**yhgE (Uncharacterized protein YhgE), Bacillus subtilis**

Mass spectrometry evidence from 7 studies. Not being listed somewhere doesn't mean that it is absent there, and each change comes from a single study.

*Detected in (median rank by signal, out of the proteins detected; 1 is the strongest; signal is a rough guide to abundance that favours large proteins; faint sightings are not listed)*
- cultured cells | no. 900 of 1700 (6 studies, 480 to 1100)
- pellicle biofilm | no. 1200 of 2500 (1 study)

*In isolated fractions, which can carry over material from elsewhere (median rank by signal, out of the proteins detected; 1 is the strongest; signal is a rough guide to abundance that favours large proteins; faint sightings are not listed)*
- cultured cells, soluble fraction | no. 400 of 1700 (1 study)

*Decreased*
- Bacillus subtilis PY79 cells with clean deletion of rsbRA-rsbS and all other stressosome components | 3% ethanol (60 min) vs untreated, in stressosome deletion strain | 1.8-fold (n=3)
- Bacillus subtilis PY79 cells with stop codons in rsbRA and rsbS and deletion of other stressosome components | 3% ethanol (60 min) vs untreated, in rsbRA/rsbS stop-codon strain | 2.2-fold (n=3)
- pellicle biofilm of Bacillus subtilis NCIB 3610 | 20 h vs 8 h of biofilm growth | 2.5-fold (n=3)
- pellicle biofilm of Bacillus subtilis NCIB 3610 | 32 h vs 8 h of biofilm growth | 2.1-fold (n=3)